**PSEEN0423 – UPF0229 protein PSEEN0423 in Pseudomonas entomophila [Q1IG25]**

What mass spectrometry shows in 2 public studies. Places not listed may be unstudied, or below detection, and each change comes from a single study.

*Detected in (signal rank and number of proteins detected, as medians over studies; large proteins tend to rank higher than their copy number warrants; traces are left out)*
  cultured cells: rank 950 of 3200 (1 study)
  gut (Drosophila melanogaster with Pseudomonas entomophila): rank 2200 of 4900 (1 study)

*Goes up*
  P. entomophila infection (6 h) vs uninfected, in dissected guts of adult male Drosophila melanogaster: quantified only in male 6 h infected (n=5)
  P. entomophila infection (16 h) vs uninfected, in dissected guts of adult male Drosophila melanogaster: quantified only in male 16 h infected (n=5)
  P. entomophila infection (16 h) vs uninfected, in dissected guts of adult female Drosophila melanogaster: quantified only in female 16 h infected (n=5)